**Gzma Granzyme A in Mus musculus**

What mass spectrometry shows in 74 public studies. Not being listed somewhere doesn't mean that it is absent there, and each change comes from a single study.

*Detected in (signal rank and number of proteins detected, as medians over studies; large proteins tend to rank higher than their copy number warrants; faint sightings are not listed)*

natural killer cells	#16 of 4600 (2 studies, 4 to 29)
cytotoxic T cells	#32 of 6600 (5 studies, 14 to 93)
blood myeloid cells	#290 of 6000 (1 study)
small intestine epithelium	#540 of 4900 (1 study)
small intestine	#790 of 6900 (1 study)
CD8+ T cells	#880 of 6700 (10 studies, middle half 330 to 2600)
intestine	#730 of 4500 (3 studies, 300 to 870)
T-cell blasts	#860 of 4100 (1 study)
induced regulatory T cells	#940 of 3800 (1 study)
jejunum	#1400 of 7600 (2 studies, 630 to 2300)
CD4+ T cells	#1500 of 7100 (4 studies, 980 to 2600)
intestinal crypts	#1200 of 3800 (2 studies, 900 to 1400)
spleen T cells	#1400 of 3300 (1 study)
thymus	#2300 of 8000 (1 study)
Th2 cells	#2200 of 7200 (2 studies, 500 to 4000)
spleen	#2000 of 5700 (8 studies, middle half 1300 to 3000)
T cells	#2200 of 6100 (3 studies, 170 to 2700)
ileum	#2200 of 6100 (1 study)
colon	#2800 of 8200 (2 studies, 2500 to 3000)
lung neutrophils	#2000 of 4200 (1 study)
splenic red pulp macrophages	#2600 of 6400 (1 study)
activated splenocytes	#2300 of 5000 (1 study)
spinal cord macrophages	#3100 of 8400 (1 study)
lung	#2800 of 6300 (9 studies, middle half 2300 to 3500)
alveolar macrophages	#2300 of 4000 (1 study)
intestinal epithelial cells	#3400 of 7300 (1 study)
lung tumor	#3700 of 5500 (1 study)

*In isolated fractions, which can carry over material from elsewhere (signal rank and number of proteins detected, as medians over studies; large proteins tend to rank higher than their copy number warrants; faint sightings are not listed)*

cytotoxic T cells, extracellular vesicles	#120 of 1500 (1 study)
T-cell blasts, T-cell immunological synaptosomes	#270 of 3300 (1 study)
placenta, extracellular vesicles	#200 of 1200 (1 study)
T-cell blasts, exosomes	#410 of 3100 (1 study)
induced regulatory T cells, cell surface	#530 of 2400 (1 study)

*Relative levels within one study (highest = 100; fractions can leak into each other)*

spleen 100, lung 17

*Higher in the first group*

Myc knockout vs control, in splenic follicular B cells from mice, sorted and activated in culture with anti-IgM and IL-4 for 24 h: 1.7x (n=3)
CD3/CD28 activation for 24 h vs non-stimulated, empty vector, in primary CD4+ T cells from mice transduced with an empty vector: 7.5x (n=4)
CD3/CD28 activation for 48 h vs non-stimulated, empty vector, in primary CD4+ T cells from mice transduced with an empty vector: 34x (n=4)
Dot1l knockout vs wild type, in mouse CD8 T cells activated and expanded in culture for 8 days: 4.7x (n=4)
SGC-0946 vs DMSO, in mouse CD8 T cells activated and expanded in culture for 8 days: 4.6x (n=4)
Slc6a6 (TauT) knockout vs wild type, in Lin-negative leukemia stem cells sorted from spleens of leukemic mice: 3.3x (n=5)
dietary restriction vs ad libitum feeding, in small intestinal crypts of young mice: 1.6x (n=4)
4 weeks vs 1 week of age, in spleen of C57BL/6J mice: 4.7x (n=10)

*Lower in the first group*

FOXK1 overexpression vs empty vector, both activated with CD3/CD28 for 24 h, in primary CD4+ T cells from mice transduced with a Foxk1 vector vs primary CD4+ T cells from mice transduced with an empty vector: 1.6x (n=4)
FOXK1 overexpression vs empty vector, both activated with CD3/CD28 for 48 h, in primary CD4+ T cells from mice transduced with a Foxk1 vector vs primary CD4+ T cells from mice transduced with an empty vector: 2.3x (n=4)
CD3/CD28 stimulation for 48 h vs not stimulated, Foxk1 knockout, in CD8+ T cells from wild-type mice: 13x (n=4)
Usp30 knockout vs wild type, IL-2 maintained, in in vitro activated cytotoxic T lymphocytes from mouse, maintained in IL-2: 2.3x (n=4)
Usp30 knockout vs wild type, both restimulated with anti-CD3 for 4.5 h, in in vitro activated cytotoxic T lymphocytes from mouse, maintained in IL-2: 2x (n=4)
Usp30 knockout vs wild type, both restimulated with anti-CD3 for 4.5 h plus cycloheximide, in in vitro activated cytotoxic T lymphocytes from mouse, maintained in IL-2: 2.2x (n=4)
TCR restimulation (4 h) vs unstimulated, in cytotoxic CD8+ T cells (CTL) generated in culture from P14 TCR-transgenic mouse lymphocytes: 2.8x (n=3)
bleomycin-induced fibrosis at day 28 vs healthy day 0, in lung tissue of mice: 2.7x (n=4)
bleomycin (21 days) vs PBS, in wild type, in lung of adult C57BL/6J mice: 1.4x (n=3)
APP NL-G-F knock-in vs wild type, 12 months old, in CD11b-positive microglia isolated from cerebrum of mice: 2.1x (n=3)
IRE1 knockout vs wild type, in murine T cells: 1.6x (n=3)

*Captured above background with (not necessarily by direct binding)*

LysoTag (L+) lysosome IP vs control (L-) IP, in lysosome immunoprecipitates from liver of adult mice: 39x (n=3)

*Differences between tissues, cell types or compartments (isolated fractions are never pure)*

lung vs liver, ZT7, in Mus musculus nuclear extract: 4.7x higher (n=3)
lung vs liver, ZT10, in Mus musculus nuclear extract: quantified only in Lung ZT10 (n=3)
TIS vs parental cell lysate, in Mus musculus T-cell blasts: 7.2x higher (n=3)
exosomes vs parental cell lysate, in Mus musculus T-cell blasts: 110x higher (n=3)
TIS vs parental cell lysate, in Mus musculus T-cell blasts: 9.1x higher (n=3)
exosomes vs parental cell lysate, in Mus musculus T-cell blasts: 7.3x higher (n=3)
CD8+ vs CD4+ T-cell blast lysate, in Mus musculus T-cell blasts: 17x higher (n=3)